Proteins co-immunoprecipitated with SPOCD1-K464A from E16.5 mouse foetal testes

SPOCD1 is a germline piRNA pathway factor that marks young LINE1 loci for piRNA-directed DNA methylation in foetal gonocytes, and it binds the nuclear pore basket protein TPR through its TFIIS middle (TFIISM) domain. The K464A point mutation in that domain disrupts the SPOCD1-TPR interaction. Here SPOCD1 was immunoprecipitated with an anti-SPOCD1 serum from E16.5 testes of Spocd1 K464A knock-in mice and compared with a control rabbit serum pull-down.

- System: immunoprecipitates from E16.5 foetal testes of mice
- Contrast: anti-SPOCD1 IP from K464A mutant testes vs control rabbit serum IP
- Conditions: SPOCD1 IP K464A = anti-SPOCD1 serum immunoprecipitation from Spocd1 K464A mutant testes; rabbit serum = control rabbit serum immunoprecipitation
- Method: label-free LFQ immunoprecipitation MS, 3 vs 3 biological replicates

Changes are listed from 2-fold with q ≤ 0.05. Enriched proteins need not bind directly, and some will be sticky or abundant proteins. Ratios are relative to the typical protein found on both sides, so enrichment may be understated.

Of 630 proteins tested, 20 were enriched.

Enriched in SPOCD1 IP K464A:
{"gene": "Lmnb1", "fold": "17×", "q": 0.005}
{"gene": "Vim", "fold": "12×", "q": 0.0003}
{"gene": "Pabpn1", "fold": "10×", "q": 0.001}
{"gene": "Ppp1ca", "fold": "6.6×", "q": 0.02}
{"gene": "Baiap2", "fold": "4.4×", "q": 0.03}
{"gene": "Gtf2i", "fold": "3.4×", "q": 0.04}

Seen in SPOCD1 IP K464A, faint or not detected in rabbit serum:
{"gene": "Spocd1", "replicates_detected": "3/3"}
{"gene": "Spin1", "replicates_detected": "3/3"}
{"gene": "Ide", "replicates_detected": "3/3"}
{"gene": "Kctd12", "replicates_detected": "3/3"}
{"gene": "Strn", "replicates_detected": "3/3"}
{"gene": "Uba5", "replicates_detected": "3/3"}
{"gene": "C1qbp", "replicates_detected": "3/3"}
{"gene": "Gm52993", "replicates_detected": "3/3"}
{"gene": "Mat2b", "replicates_detected": "3/3"}
{"gene": "Reps1", "replicates_detected": "3/3"}
{"gene": "Tpm3", "replicates_detected": "3/3"}
{"gene": "Cdc42bpb", "replicates_detected": "3/3"}
{"gene": "Prdx3", "replicates_detected": "3/3"}
{"gene": "Ndufa9", "replicates_detected": "3/3"}

SPIN1 and the C19ORF84 homologue still co-purify with the mutant protein, consistent with the point mutation leaving this part of the complex intact. Lamin B1 and vimentin show the highest fold enrichments among proteins also measured in the control; both are abundant structural proteins and may partly reflect background binding.